Title: Bacteroides thetaiotaomicron glsA – Glutaminase

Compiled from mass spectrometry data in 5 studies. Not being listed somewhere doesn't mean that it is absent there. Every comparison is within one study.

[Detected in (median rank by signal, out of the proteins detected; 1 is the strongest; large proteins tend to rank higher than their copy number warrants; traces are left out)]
* cultured cells (Bacteroides thetaiotaomicron with Agathobacter rectalis): #66 of 2000 (1 study)
* cultured cells: #150 of 1900 (4 studies, 120 to 350)

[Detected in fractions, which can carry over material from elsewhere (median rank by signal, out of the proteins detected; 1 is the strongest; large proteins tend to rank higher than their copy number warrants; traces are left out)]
* cultured cells, membranes: #560 of 3200 (1 study)

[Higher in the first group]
* co-culture with Agathobacter rectalis vs mono-culture — Bacteroides thetaiotaomicron grown anaerobically in mGAM medium — 1.8× (n=4)
* BT1221 (G6PDH) deletion vs wild type — whole cells of Bacteroides thetaiotaomicron VPI-5482 — 22× (n=6)
* rokA (glucokinase) deletion vs wild type — whole cells of Bacteroides thetaiotaomicron VPI-5482 — 17× (n=5)
* rokA deletion in ppGpp0 background vs ppGpp0 alone — whole cells of Bacteroides thetaiotaomicron VPI-5482 — 6.7× (n=6)

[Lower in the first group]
* ppGpp0 in rokA deletion vs rokA deletion alone — whole cells of Bacteroides thetaiotaomicron VPI-5482 — 2.1× (n=5)